Surface-shaved proteins of Staphylococcus aureus NCTC 8325 treated with sorafenib versus an inactive analog

Sorafenib, a human kinase inhibitor, kills Staphylococcus aureus. SFN-C is a structurally related control compound that the study uses to separate sorafenib-specific effects from general effects of the chemical scaffold. Intact S. aureus NCTC 8325 cells were treated with equal sub-inhibitory concentrations of either compound. Surface-exposed proteins were then released by brief trypsin digestion of the intact cells.

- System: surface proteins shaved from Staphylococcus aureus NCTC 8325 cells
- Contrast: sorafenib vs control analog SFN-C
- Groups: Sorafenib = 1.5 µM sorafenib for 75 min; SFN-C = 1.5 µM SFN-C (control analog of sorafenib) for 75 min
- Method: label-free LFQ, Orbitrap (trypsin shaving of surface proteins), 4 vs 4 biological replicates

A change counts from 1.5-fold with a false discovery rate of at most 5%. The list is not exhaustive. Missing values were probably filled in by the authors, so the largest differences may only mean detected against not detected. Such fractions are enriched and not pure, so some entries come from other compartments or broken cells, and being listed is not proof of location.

Of 752 proteins compared, none was higher and 1 lower in “Sorafenib” than in “SFN-C”.

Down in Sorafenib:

| gene name | description | fold | consistent replicates | q |
| --- | --- | --- | --- | --- |
| sbi | Immunoglobulin-binding protein Sbi | 2.9x | 4/4 | 0.04 |

The immunoglobulin-binding protein Sbi, an envelope-associated and secreted immune-evasion factor, was lower on cells treated with sorafenib than on cells given the control analog. This fits the study's proposal that sorafenib alters protein export.